== Odorant-binding protein 1b (Obp1b), Mus musculus ==

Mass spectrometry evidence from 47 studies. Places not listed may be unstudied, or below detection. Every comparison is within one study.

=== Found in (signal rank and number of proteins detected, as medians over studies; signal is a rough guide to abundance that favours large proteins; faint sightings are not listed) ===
- saliva: #6 of 2700 (1 study)
- tear fluid: #4 of 1300 (2 studies, 2 to 7)
- oral lavage: #2 of 200 (1 study)
- lacrimal gland: #30 of 1500 (1 study)
- urine: #94 of 580 (5 studies, 54 to 240)
- feces (Mus musculus with microbial community): #68 of 170 (1 study)
- forepaw: #260 of 1800 (1 study)
- brain interstitial fluid: #160 of 510 (1 study)
- blood serum: #160 of 430 (2 studies, 140 to 180)
- blood plasma: #270 of 440 (7 studies, 150 to 1700)
- retina: #950 of 3400 (4 studies, 190 to 1000)
- feces (microbial community with Mus musculus): #490 of 720 (2 studies, 470 to 510)
- cerebrospinal fluid: #1200 of 2500 (2 studies, 810 to 1700)
- paw skin: #2100 of 6900 (2 studies, 1900 to 2300)
- cecal contents (microbial community with Mus musculus): #1100 of 1800 (1 study)
- kidney: #3300 of 6300 (4 studies, 2500 to 4000)
- neural retina: #3700 of 5300 (1 study)
- kidney tubules: #3700 of 5600 (1 study)
- jejunum: #4800 of 7600 (2 studies, 2900 to 6600)

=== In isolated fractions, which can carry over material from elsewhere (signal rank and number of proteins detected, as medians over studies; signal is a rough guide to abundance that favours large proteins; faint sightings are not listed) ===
- feces, extracellular proteins (Mus musculus with microbial community): #85 of 370 (1 study)
- lung, extracellular vesicles: #500 of 2600 (1 study)

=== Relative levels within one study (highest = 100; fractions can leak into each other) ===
- paw skin 100

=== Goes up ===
- rd10 retinal degeneration vs wild type — retinas of young adult C57BL/6J mice raised in the dark until P28 then in cyclic light — 1.8× (n=6)
- imiquimod with vehicle gel vs vehicle gel only — back skin of adult mice — 1.7× (n=6)
- female vs male, in young mice — tear fluid of C57BL/6 mice — 30× (n=9)
- female vs male, in aged mice — tear fluid of C57BL/6 mice — 62× (n=9)

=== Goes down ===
- H. pylori gavage (4 weeks) vs water gavage — serum of mice — 3.1× (n=6)
- AEP knockout vs wild type — kidney lysosomal fractions of mice — 3.2× (n=3)
- sepsis-associated acute kidney injury vs sepsis without kidney injury, both 24 h after LPS — kidney of adult male C57BL/6 mice — 2.5× (n=6)
- 14-week-old vs 4-week-old females — paw skin (dermis and epidermis) of C57BL/6J mice — 2.4× (n=4)
- Pax6+/- mutant vs Pax6+/+ control, basal tears — tears of adult female mice — 2.4× (n=5)